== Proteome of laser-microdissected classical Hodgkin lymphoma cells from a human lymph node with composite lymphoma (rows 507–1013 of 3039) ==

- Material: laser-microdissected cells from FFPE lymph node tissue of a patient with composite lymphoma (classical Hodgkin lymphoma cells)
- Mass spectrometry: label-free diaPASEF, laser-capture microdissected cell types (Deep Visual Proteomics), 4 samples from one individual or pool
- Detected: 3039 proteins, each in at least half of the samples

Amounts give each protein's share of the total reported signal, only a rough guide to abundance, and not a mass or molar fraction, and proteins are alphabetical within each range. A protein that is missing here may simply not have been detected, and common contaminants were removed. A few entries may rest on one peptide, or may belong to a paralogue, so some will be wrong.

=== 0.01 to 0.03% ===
- AARS1 Alanine--tRNA ligase, cytoplasmic
- ABCE1 ATP-binding cassette sub-family E member 1
- ABCF1 ATP-binding cassette sub-family F member 1
- ABHD14B Putative protein-lysine deacylase ABHD14B
- ABI3 ABI gene family member 3
- ACADM Medium-chain specific acyl-CoA dehydrogenase, mitochondrial
- ACADVL Very long-chain specific acyl-CoA dehydrogenase, mitochondrial
- ACAP1 Arf-GAP with coiled-coil, ANK repeat and PH domain-containing protein 1
- ACIN1 Apoptotic chromatin condensation inducer in the nucleus
- ACLY ATP-citrate synthase
- ACO1 Cytoplasmic aconitate hydratase
- ACP1 Low molecular weight phosphotyrosine protein phosphatase
- ACTL6A Actin-like protein 6A
- ACTN1 Alpha-actinin-1
- ADAR Double-stranded RNA-specific adenosine deaminase
- ADRM1 Proteasomal ubiquitin receptor ADRM1
- ADSS2 Adenylosuccinate synthetase isozyme 2
- AIMP1 Aminoacyl tRNA synthase complex-interacting multifunctional protein 1
- AKR1A1 Aldo-keto reductase family 1 member A1
- AKR1B1 Aldo-keto reductase family 1 member B1
- AKR7A2 Aflatoxin B1 aldehyde reductase member 2
- ALDOC Fructose-bisphosphate aldolase C
- ALOX15 Polyunsaturated fatty acid lipoxygenase ALOX15
- ALYREF THO complex subunit 4
- ANP32B Acidic leucine-rich nuclear phosphoprotein 32 family member B
- ANP32E Acidic leucine-rich nuclear phosphoprotein 32 family member E
- ANXA4 Annexin A4
- APEX1 DNA repair nuclease/redox regulator APEX1
- APOA2 Apolipoprotein A-II
- APOBEC3B DNA dC->dU-editing enzyme APOBEC-3B
- APOL2 Apolipoprotein L2
- ARF3/ARF1 ADP-ribosylation factor 3
- ARGLU1 Arginine and glutamate-rich protein 1
- ARHGAP1 Rho GTPase-activating protein 1
- ARHGAP45 Rho GTPase-activating protein 45
- ARHGEF1 Rho guanine nucleotide exchange factor 1
- ATP2A2 Sarcoplasmic/endoplasmic reticulum calcium ATPase 2
- ATP2A3 Sarcoplasmic/endoplasmic reticulum calcium ATPase 3
- ATP5F1C ATP synthase F(1) complex subunit gamma, mitochondrial
- ATP5F1D ATP synthase F(1) complex subunit delta, mitochondrial
- ATP5ME ATP synthase F(0) complex subunit e, mitochondrial
- ATP5PD ATP synthase peripheral stalk subunit d, mitochondrial
- ATP6V1B2 V-type proton ATPase subunit B, brain isoform
- ATP6V1E1 V-type proton ATPase subunit E 1
- AZGP1 Zinc-alpha-2-glycoprotein
- BACC1 BPTF-associated chromatin complex component 1
- BANF1 Barrier-to-autointegration factor
- BASP1 Brain acid soluble protein 1
- BAZ2A Bromodomain adjacent to zinc finger domain protein 2A
- BCLAF1 Bcl-2-associated transcription factor 1
- BTF3 Transcription factor BTF3
- BUB3 Mitotic checkpoint protein BUB3
- C1QA Complement C1q subcomponent subunit A
- C1QBP Complement component 1 Q subcomponent-binding protein, mitochondrial
- CACYBP Calcyclin-binding protein
- CAD Multifunctional protein CAD
- CALD1 Caldesmon
- CAPN1 Calpain-1 catalytic subunit
- CAPN2 Calpain-2 catalytic subunit
- CAST Calpastatin
- CDC42 Cell division control protein 42 homolog
- CDC5L Cell division cycle 5-like protein
- CDK16/CDK17/CDK18 Cyclin-dependent kinase 16
- CDK2 Cyclin-dependent kinase 2
- CELF2 CUGBP Elav-like family member 2
- CGGBP1 CGG triplet repeat-binding protein 1
- CHCHD3 MICOS complex subunit MIC19
- CHD4 Chromodomain-helicase-DNA-binding protein 4
- CHTOP Chromatin target of PRMT1 protein
- CLC Galectin-10
- CLNS1A Methylosome subunit pICln
- CLPP ATP-dependent Clp protease proteolytic subunit, mitochondrial
- CLTC Clathrin heavy chain 1
- CLU Clusterin
- CNN3/CNN2 Calponin-3
- COL14A1 Collagen alpha-1(XIV) chain
- COL3A1 Collagen alpha-1(III) chain
- COL4A2 Collagen alpha-2(IV) chain
- CORO1B Coronin-1B
- CORO1C Coronin-1C
- COX5A Cytochrome c oxidase subunit 5A, mitochondrial
- CPNE1 Copine-1
- CPVL Probable serine carboxypeptidase CPVL
- CRIP1 Cysteine-rich protein 1
- CRKL Crk-like protein
- CRYZ Quinone oxidoreductase
- CSE1L Exportin-2
- CSNK2A1 Casein kinase II subunit alpha
- CSNK2B Casein kinase II subunit beta
- CSRP1 Cysteine and glycine-rich protein 1
- CSTF2 Cleavage stimulation factor subunit 2
- CTBP1 C-terminal-binding protein 1
- CTSD Cathepsin D
- CUTA Protein CutA
- CYB5R3 NADH-cytochrome b5 reductase 3
- CYC1 Cytochrome c1, heme protein, mitochondrial
- CYRIB CYFIP-related Rac1 interactor B
- DARS1 Aspartate--tRNA ligase, cytoplasmic
- DCPS m7GpppX diphosphatase
- DDB1 DNA damage-binding protein 1
- DDRGK1 DDRGK domain-containing protein 1
- DDX1 ATP-dependent RNA helicase DDX1
- DDX24 ATP-dependent RNA helicase DDX24
- DDX39B Spliceosome RNA helicase DDX39B
- DDX42 ATP-dependent RNA helicase DDX42
- DDX46 Probable ATP-dependent RNA helicase DDX46
- DECR1 2,4-dienoyl-CoA reductase [(3E)-enoyl-CoA-producing], mitochondrial
- DEF6 Differentially expressed in FDCP 6 homolog
- DEK Protein DEK
- DKC1 H/ACA ribonucleoprotein complex subunit DKC1
- DNAJC9 DnaJ homolog subfamily C member 9
- DNMT1 DNA (cytosine-5)-methyltransferase 1
- DOCK2 Dedicator of cytokinesis protein 2
- DOK2 Docking protein 2
- DPP3 Dipeptidyl peptidase 3
- DRG1 Developmentally-regulated GTP-binding protein 1
- DSP Desmoplakin
- DYNC1H1 Cytoplasmic dynein 1 heavy chain 1
- ECHS1 Enoyl-CoA hydratase, mitochondrial
- ECI1 Enoyl-CoA delta isomerase 1, mitochondrial
- EDC4 Enhancer of mRNA-decapping protein 4
- EEF1E1 Eukaryotic translation elongation factor 1 epsilon-1
- EFTUD2 116 kDa U5 small nuclear ribonucleoprotein component
- EHD4 EH domain-containing protein 4
- EIF1 Eukaryotic translation initiation factor 1
- EIF1AY/EIF1AX Eukaryotic translation initiation factor 1A, Y-chromosomal
- EIF2S1 Eukaryotic translation initiation factor 2 subunit 1
- EIF2S3 Eukaryotic translation initiation factor 2 subunit 3
- EIF3A Eukaryotic translation initiation factor 3 subunit A
- EIF3B Eukaryotic translation initiation factor 3 subunit B
- EIF3F Eukaryotic translation initiation factor 3 subunit F
- EIF3H Eukaryotic translation initiation factor 3 subunit H
- EIF3M Eukaryotic translation initiation factor 3 subunit M
- EIF4A2 Eukaryotic initiation factor 4A-II
- EIF4B Eukaryotic translation initiation factor 4B
- EIF4E Eukaryotic translation initiation factor 4E
- EIF4G1 Eukaryotic translation initiation factor 4 gamma 1
- EIF6 Eukaryotic translation initiation factor 6
- ELMO1 Engulfment and cell motility protein 1
- ELOB Elongin-B
- EMILIN1 EMILIN-1
- ENO2/ENO3 Gamma-enolase
- ENO3 Beta-enolase
- EPB41 Protein 4.1
- EPRS1 Bifunctional glutamate/proline--tRNA ligase
- EPX Eosinophil peroxidase
- ERC1 ELKS/Rab6-interacting/CAST family member 1
- ESD S-formylglutathione hydrolase
- ESYT1 Extended synaptotagmin-1
- ETFA Electron transfer flavoprotein subunit alpha, mitochondrial
- EVL Ena/VASP-like protein
- EXOSC7 Exosome complex component RRP42
- FASN Fatty acid synthase
- FBL rRNA 2'-O-methyltransferase fibrillarin
- FBN1 Fibrillin-1
- FBP1 Fructose-1,6-bisphosphatase 1
- FERMT3 Fermitin family homolog 3
- FGB Fibrinogen beta chain
- FKBP4 Peptidyl-prolyl cis-trans isomerase FKBP4
- FKBP5 Peptidyl-prolyl cis-trans isomerase FKBP5
- FLNB Filamin-B
- FN1 Fibronectin
- FNBP1 Formin-binding protein 1
- FSCN1 Fascin
- G3BP1 Ras GTPase-activating protein-binding protein 1
- G6PD Glucose-6-phosphate 1-dehydrogenase
- GALM Galactose mutarotase
- GARS1 Glycine--tRNA ligase
- GART Trifunctional purine biosynthetic protein adenosine-3
- GATAD2B Transcriptional repressor p66-beta
- GBP2 Guanylate-binding protein 2
- GBP5 Guanylate-binding protein 5
- GCN1 Stalled ribosome sensor GCN1
- GET3 ATPase GET3
- GFUS GDP-L-fucose synthase
- GLO1 Lactoylglutathione lyase
- GLRX3 Glutaredoxin-3
- GLS Glutaminase kidney isoform, mitochondrial
- GLUD1 Glutamate dehydrogenase 1, mitochondrial
- GNG2 Guanine nucleotide-binding protein G(I)/G(S)/G(O) subunit gamma-2
- GORASP2 Golgi reassembly-stacking protein 2
- GOT1 Aspartate aminotransferase, cytoplasmic
- GOT2 Aspartate aminotransferase, mitochondrial
- GPX1 Glutathione peroxidase 1
- GRB2 Growth factor receptor-bound protein 2
- GRIPAP1 GRIP1-associated protein 1
- GSTK1 Glutathione S-transferase kappa 1
- GSTP1 Glutathione S-transferase P
- GTF2I General transcription factor II-I
- HADH Hydroxyacyl-coenzyme A dehydrogenase, mitochondrial
- HADHA Trifunctional enzyme subunit alpha, mitochondrial
- HCFC1 Host cell factor 1
- HDGF Hepatoma-derived growth factor
- HINT2 Adenosine 5'-monophosphoramidase HINT2
- HLA-B HLA class I histocompatibility antigen, B alpha chain
- HLA-DRB1 HLA class II histocompatibility antigen, DRB1 beta chain
- HMGA1 High mobility group protein HMG-I/HMG-Y
- HNRNPAB Heterogeneous nuclear ribonucleoprotein A/B
- HNRNPH2 Heterogeneous nuclear ribonucleoprotein H2
- HNRNPUL1 Heterogeneous nuclear ribonucleoprotein U-like protein 1
- HP Haptoglobin
- HP1BP3 Heterochromatin protein 1-binding protein 3
- HSPA2 Heat shock-related 70 kDa protein 2
- HSPA4 Heat shock 70 kDa protein 4
- HTATSF1 17S U2 SnRNP complex component HTATSF1
- HYOU1 Hypoxia up-regulated protein 1
- ICAM3 Intercellular adhesion molecule 3
- IDH1/IDH2 Isocitrate dehydrogenase [NADP] cytoplasmic
- IDH2 Isocitrate dehydrogenase [NADP], mitochondrial
- IDH3A Isocitrate dehydrogenase [NAD] subunit alpha, mitochondrial
- IDH3B Isocitrate dehydrogenase [NAD] subunit beta, mitochondrial
- IFI16 Gamma-interferon-inducible protein 16
- IGHM Immunoglobulin heavy constant mu
- IGKV3-20 Immunoglobulin kappa variable 3-20
- IGKV3D-7/IGKV3-15 Immunoglobulin kappa variable 3D-7
- IGLC2/IGLC3 Immunoglobulin lambda constant 2
- IK Protein Red
- IKZF1/IKZF3 DNA-binding protein Ikaros
- ILKAP Integrin-linked kinase-associated serine/threonine phosphatase 2C
- IMMT MICOS complex subunit MIC60
- INPP5D Phosphatidylinositol 3,4,5-trisphosphate 5-phosphatase 1
- IRF4 Interferon regulatory factor 4
- ITPR3 Inositol 1,4,5-trisphosphate-gated calcium channel ITPR3
- IVD Isovaleryl-CoA dehydrogenase, mitochondrial
- KIF5B Kinesin-1 heavy chain
- KPNA2 Importin subunit alpha-1
- LGALS9 Galectin-9
- LONP1 Lon protease homolog, mitochondrial
- LRPPRC Leucine-rich PPR motif-containing protein, mitochondrial
- LRRFIP1 Leucine-rich repeat flightless-interacting protein 1
- LSM5 U6 snRNA-associated Sm-like protein LSm5
- LSM8 U6 snRNA-associated Sm-like protein LSm8
- LUC7L2 Putative RNA-binding protein Luc7-like 2
- LYPLA1 Acyl-protein thioesterase 1
- LYPLA2 Acyl-protein thioesterase 2
- MAGOHB Protein mago nashi homolog 2
- MAP4 Microtubule-associated protein 4
- MAPRE1 Microtubule-associated protein RP/EB family member 1
- MARCKS Myristoylated alanine-rich C-kinase substrate
- MARCKSL1 MARCKS-related protein
- MARS1 Methionine--tRNA ligase, cytoplasmic
- MBNL1 Muscleblind-like protein 1
- MCM4 DNA replication licensing factor MCM4
- ME2 NAD-dependent malic enzyme, mitochondrial
- MECP2 Methyl-CpG-binding protein 2
- MEPCE 7SK snRNA methylphosphate capping enzyme
- MNDA Myeloid cell nuclear differentiation antigen
- MOGS Mannosyl-oligosaccharide glucosidase
- MT-CO2 Cytochrome c oxidase subunit 2
- MTA2 Metastasis-associated protein MTA2
- MTAP S-methyl-5'-thioadenosine phosphorylase
- MTDH Protein LYRIC
- MTHFD1 C-1-tetrahydrofolate synthase, cytoplasmic
- MTPN Myotrophin
- MYO1G Unconventional myosin-Ig
- NACA Nascent polypeptide-associated complex subunit alpha, muscle-specific form
- NAMPT Nicotinamide phosphoribosyltransferase
- NANS N-acetylneuraminate-9-phosphate synthase
- NAP1L4 Nucleosome assembly protein 1-like 4
- NAPA Alpha-soluble NSF attachment protein
- NAPRT Nicotinate phosphoribosyltransferase
- NAT10 RNA cytidine acetyltransferase
- NCAPH Condensin complex subunit 2
- NCBP2 Nuclear cap-binding protein subunit 2
- NCOA5 Nuclear receptor coactivator 5
- NDUFA10 NADH dehydrogenase [ubiquinone] 1 alpha subcomplex subunit 10, mitochondrial
- NFKB1 Nuclear factor NF-kappa-B p105 subunit
- NIPSNAP2 Protein NipSnap homolog 2
- NMT1 Glycylpeptide N-tetradecanoyltransferase 1
- NOLC1 Nucleolar and coiled-body phosphoprotein 1
- NOP53 Ribosome biogenesis protein NOP53
- NOP56 Nucleolar protein 56
- NPEPPS Puromycin-sensitive aminopeptidase
- NSF Vesicle-fusing ATPase
- NSUN2 RNA cytosine C(5)-methyltransferase NSUN2
- NUCKS1 Nuclear ubiquitous casein and cyclin-dependent kinase substrate 1
- NUDC Nuclear migration protein nudC
- NUDCD2 NudC domain-containing protein 2
- NUMA1 Nuclear mitotic apparatus protein 1
- NUP93 Nuclear pore complex protein Nup93
- OGA Protein O-GlcNAcase
- OGDH 2-oxoglutarate dehydrogenase complex component E1
- OGFR Opioid growth factor receptor
- OPA1 Dynamin-like GTPase OPA1, mitochondrial
- OTUB1 Ubiquitin thioesterase OTUB1
- OXSR1 Serine/threonine-protein kinase OSR1
- PAFAH1B1 Platelet-activating factor acetylhydrolase IB subunit beta
- PAFAH1B3 Platelet-activating factor acetylhydrolase IB subunit alpha1
- PAICS Bifunctional phosphoribosylaminoimidazole carboxylase/phosphoribosylaminoimidazole succinocarboxamide synthetase
- PARVG Gamma-parvin
- PCNP PEST proteolytic signal-containing nuclear protein
- PDCD10 Programmed cell death protein 10
- PDCD11 Protein RRP5 homolog
- PDCD6IP Programmed cell death 6-interacting protein
- PDHA1 Pyruvate dehydrogenase E1 component subunit alpha, somatic form, mitochondrial
- PDIA4 Protein disulfide-isomerase A4
- PEF1 Peflin
- PEPD Xaa-Pro dipeptidase
- PES1 Pescadillo homolog
- PFDN1 Prefoldin subunit 1
- PFDN2 Prefoldin subunit 2
- PFKP ATP-dependent 6-phosphofructokinase, platelet type
- PHGDH D-3-phosphoglycerate dehydrogenase
- PHPT1 14 kDa phosphohistidine phosphatase
- PLP2 Proteolipid protein 2
- PLPBP Pyridoxal phosphate homeostasis protein
- PML Protein PML
- PNN Pinin
- PNPT1 Polyribonucleotide nucleotidyltransferase 1, mitochondrial
- POLDIP3 Polymerase delta-interacting protein 3
- POLR2A DNA-directed RNA polymerase II subunit RPB1
- PPA1 Inorganic pyrophosphatase
- PPCS Phosphopantothenate--cysteine ligase
- PPM1G Protein phosphatase 1G
- PPP1CA Serine/threonine-protein phosphatase PP1-alpha catalytic subunit
- PPP1R12A Protein phosphatase 1 regulatory subunit 12A
- PPP1R18 Phostensin
- PPP1R8 Nuclear inhibitor of protein phosphatase 1
- PPP2CA Serine/threonine-protein phosphatase 2A catalytic subunit alpha isoform
- PRDX5 Peroxiredoxin-5, mitochondrial
- PRDX6 Peroxiredoxin-6
- PRKAR1A cAMP-dependent protein kinase type I-alpha regulatory subunit
- PRKAR2A cAMP-dependent protein kinase type II-alpha regulatory subunit
- PRKCB Protein kinase C beta type
- PRPF6 Pre-mRNA-processing factor 6
- PRPS1 Ribose-phosphate pyrophosphokinase 1
- PRRC2C Protein PRRC2C
- PSIP1 PC4 and SFRS1-interacting protein
- PSMA6 Proteasome subunit alpha type-6
- PSMB2 Proteasome subunit beta type-2
- PSMB4 Proteasome subunit beta type-4
- PSMB9 Proteasome subunit beta type-9
- PSMC2 26S proteasome regulatory subunit 7
- PSMC4 26S proteasome regulatory subunit 6B
- PSMC6 26S proteasome regulatory subunit 10B
- PSMD1 26S proteasome non-ATPase regulatory subunit 1
- PSMD13 26S proteasome non-ATPase regulatory subunit 13
- PSMD4 26S proteasome non-ATPase regulatory subunit 4
- PSMD5 26S proteasome non-ATPase regulatory subunit 5
- PSPC1 Paraspeckle component 1
- PTPN1 Tyrosine-protein phosphatase non-receptor type 1
- PTPN7 Tyrosine-protein phosphatase non-receptor type 7
- PTPRC Receptor-type tyrosine-protein phosphatase C
- PUF60 Poly(U)-binding-splicing factor PUF60
- RAB13/RAB8A/RAB10/… Ras-related protein Rab-13
- RAB7A Ras-related protein Rab-7a
- RAD23B UV excision repair protein RAD23 homolog B
- RALY RNA-binding protein Raly
- RALYL RNA-binding Raly-like protein
- RBBP4 Histone-binding protein RBBP4
- RBBP7 Histone-binding protein RBBP7
- RBM12 RNA-binding protein 12
- RBM3 RNA-binding protein 3
- RBM4B/RBM4 RNA-binding protein 4B
- RBM8A RNA-binding protein 8A
- RCC1 Regulator of chromosome condensation
- RCC2 Protein RCC2
- RCSD1 CapZ-interacting protein
- RGS10 Regulator of G-protein signaling 10
- RHOA Transforming protein RhoA
- RNASE3 Eosinophil cationic protein
- RNASEH2C Ribonuclease H2 subunit C
- RNPEP Aminopeptidase B
- RPA1 Replication protein A 70 kDa DNA-binding subunit
- RPA3 Replication protein A 14 kDa subunit
- RPL10 Large ribosomal subunit protein uL16
- RPL13A Large ribosomal subunit protein uL13
- RPL14 Large ribosomal subunit protein eL14
- RPL18 Large ribosomal subunit protein eL18
- RPL21 Large ribosomal subunit protein eL21
- RPL23 Large ribosomal subunit protein uL14
- RPL27 Large ribosomal subunit protein eL27
- RPL7A Large ribosomal subunit protein eL8
- RPL7L1 Ribosomal protein uL30-like
- RPLP0 Large ribosomal subunit protein uL10
- RPS13 Small ribosomal subunit protein uS15
- RPS15 Small ribosomal subunit protein uS19
- RPS18 Small ribosomal subunit protein uS13
- RPS2 Small ribosomal subunit protein uS5
- RPS24 Small ribosomal subunit protein eS24
- RPS26/RPS26P11 Small ribosomal subunit protein eS26
- RPS27 Small ribosomal subunit protein eS27
- RTN4 Reticulon-4
- RTRAF RNA transcription, translation and transport factor protein
- S100A10 Protein S100-A10
- S100A9 Protein S100-A9
- SAE1 SUMO-activating enzyme subunit 1
- SAFB2 Scaffold attachment factor B2
- SAG S-arrestin
- SART3 Spliceosome associated factor 3, U4/U6 recycling protein
- SASH3 SAM and SH3 domain-containing protein 3
- SCCPDH Saccharopine dehydrogenase-like oxidoreductase
- SCO1 Protein SCO1 homolog, mitochondrial
- SCRN1 Secernin-1
- SEC22B Vesicle-trafficking protein SEC22b
- SEC24C Protein transport protein Sec24C
- SEPTIN2 Septin-2
- SEPTIN6 Septin-6
- SERPINB9 Serpin B9
- SF1 Splicing factor 1
- SFXN1 Sideroflexin-1
- SH3BGRL Adapter SH3BGRL
- SH3BP1 SH3 domain-binding protein 1
- SH3KBP1 SH3 domain-containing kinase-binding protein 1
- SKP1 S-phase kinase-associated protein 1
- SLC25A3 Solute carrier family 25 member 3
- SMARCA5 SWI/SNF-related matrix-associated actin-dependent regulator of chromatin subfamily A member 5
- SMARCD2 SWI/SNF-related matrix-associated actin-dependent regulator of chromatin subfamily D member 2
- SMC1A Structural maintenance of chromosomes protein 1A
- SMC2 Structural maintenance of chromosomes protein 2
- SMC3 Structural maintenance of chromosomes protein 3
- SMU1 WD40 repeat-containing protein SMU1
- SNAP23 Synaptosomal-associated protein 23
- SNRNP200 U5 small nuclear ribonucleoprotein 200 kDa helicase
- SNRPA U1 small nuclear ribonucleoprotein A
- SNRPA1 U2 small nuclear ribonucleoprotein A'
- SNRPB2 U2 small nuclear ribonucleoprotein B''
- SNRPD1 Small nuclear ribonucleoprotein Sm D1
- SNRPE Small nuclear ribonucleoprotein E
- SNU13 NHP2-like protein 1
- SNW1 SNW domain-containing protein 1
- SNX5 Sorting nexin-5
- SON Protein SON
- SORD Sorbitol dehydrogenase
- SPTAN1 Spectrin alpha chain, non-erythrocytic 1
- SQOR Sulfide:quinone oxidoreductase, mitochondrial
- SRP14 Signal recognition particle 14 kDa protein
- SRP9 Signal recognition particle 9 kDa protein
- SRRT Serrate RNA effector molecule homolog
- SRSF10 Serine/arginine-rich splicing factor 10
- SRSF11 Serine/arginine-rich splicing factor 11
- SRSF2 Serine/arginine-rich splicing factor 2
- SSB Lupus La protein
- SSR1 Translocon-associated protein subunit alpha
- SSRP1 FACT complex subunit SSRP1
- STAT3 Signal transducer and activator of transcription 3
- STOM Stomatin
- STOML2 Stomatin-like protein 2, mitochondrial
- SUPT16H FACT complex subunit SPT16
- SWAP70 Switch-associated protein 70
- SYNCRIP Heterogeneous nuclear ribonucleoprotein Q
- TAP1 Antigen peptide transporter 1
- TBCA Tubulin-specific chaperone A
- TBCB Tubulin-folding cofactor B
- TCL1A T-cell leukemia/lymphoma protein 1A
- TCOF1 Treacle protein
- TES Testin
- TIA1/TIAL1 Cytotoxic granule associated RNA binding protein TIA1
- TMED10 Transmembrane emp24 domain-containing protein 10
- TMT1A Thiol S-methyltransferase TMT1A
- TMX1 Thioredoxin-related transmembrane protein 1
- TOLLIP Toll-interacting protein
- TOR1AIP1 Torsin-1A-interacting protein 1
- TP53RK EKC/KEOPS complex subunit TP53RK
- TPM2 Tropomyosin beta chain
- TRAPPC3 Trafficking protein particle complex subunit 3
- TTF2 Transcription termination factor 2
- TTLL12 Tubulin--tyrosine ligase-like protein 12
- TTR Transthyretin
- TUBB2B Tubulin beta-2B chain
- TUBB6 Tubulin beta-6 chain
- TUBG1 Tubulin gamma-1 chain
- TWF2 Twinfilin-2
- TXNL1 Thioredoxin-like protein 1
- UBA2 SUMO-activating enzyme subunit 2
- UBQLN4/UBQLN1 Ubiquilin-4
- UFL1 E3 UFM1-protein ligase 1
- UGGT2 UDP-glucose:glycoprotein glucosyltransferase 2
- UGP2 UTP--glucose-1-phosphate uridylyltransferase
- UNC45A Protein unc-45 homolog A
- UQCRC1 Cytochrome b-c1 complex subunit 1, mitochondrial
- UQCRC2 Cytochrome b-c1 complex subunit 2, mitochondrial
- USP14 Ubiquitin carboxyl-terminal hydrolase 14
- USP5 Ubiquitin carboxyl-terminal hydrolase 5
- USP7 Ubiquitin carboxyl-terminal hydrolase 7
- VAMP8 Vesicle-associated membrane protein 8
- VAPA Vesicle-associated membrane protein-associated protein A
- VARS1 Valine--tRNA ligase
- VASP Vasodilator-stimulated phosphoprotein
- VAT1 Synaptic vesicle membrane protein VAT-1 homolog
- VDAC2 Non-selective voltage-gated ion channel VDAC2
- VPS35 Vacuolar protein sorting-associated protein 35
- VTA1 Vacuolar protein sorting-associated protein VTA1 homolog
- WDR36 WD repeat-containing protein 36
- WDR43 WD repeat-containing protein 43
- YARS1 Tyrosine--tRNA ligase, cytoplasmic
- YWHAE 14-3-3 protein epsilon
- ZAP70/SYK Tyrosine-protein kinase ZAP-70
- ZC3HAV1 Zinc finger CCCH-type antiviral protein 1
- ZCCHC8 Zinc finger CCHC domain-containing protein 8
- ZYX Zyxin

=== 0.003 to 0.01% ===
- CNP 2',3'-cyclic-nucleotide 3'-phosphodiesterase
- DNAJC8 DnaJ homolog subfamily C member 8
- GSDMD Gasdermin-D
- HAUS3 HAUS augmin-like complex subunit 3
- IGKV2-28/IGKV2-40/IGKV2D-40/… Immunoglobulin kappa variable 2-28
- MDN1 Midasin
- MTCH2 Mitochondrial carrier homolog 2
- NFKB2 Nuclear factor NF-kappa-B p100 subunit
- OSTF1 Osteoclast-stimulating factor 1
- QDPR Dihydropteridine reductase
- RAB11FIP1 Rab11 family-interacting protein 1
- RAVER1 Ribonucleoprotein PTB-binding 1
- SERPINB6/SERPINB8 Serpin B6
- SMAP Small acidic protein
- SUCLG2 Succinate--CoA ligase [GDP-forming] subunit beta, mitochondrial
- TST Thiosulfate sulfurtransferase